Title: RGD1310127 Similar to cDNA sequence BC017158 in Rattus norvegicus [G3V8P5]

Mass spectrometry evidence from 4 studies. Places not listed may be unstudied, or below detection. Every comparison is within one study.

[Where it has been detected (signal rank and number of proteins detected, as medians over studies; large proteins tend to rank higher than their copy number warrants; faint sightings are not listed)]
- Sertoli cells: no. 300 of 4400 (1 study)
- spermatocytes: no. 830 of 4300 (1 study)
- spermatids: no. 860 of 4200 (1 study)
- heart: no. 3300 of 6700 (1 study)

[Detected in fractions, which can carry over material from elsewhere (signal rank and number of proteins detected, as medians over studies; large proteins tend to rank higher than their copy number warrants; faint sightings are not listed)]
- L6 myoblasts, membranes: no. 550 of 6200 (1 study)

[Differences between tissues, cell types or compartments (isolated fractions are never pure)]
- Rattus norvegicus brain | synaptic vesicle fraction vs synaptosome fraction | 9.3x lower (n=3)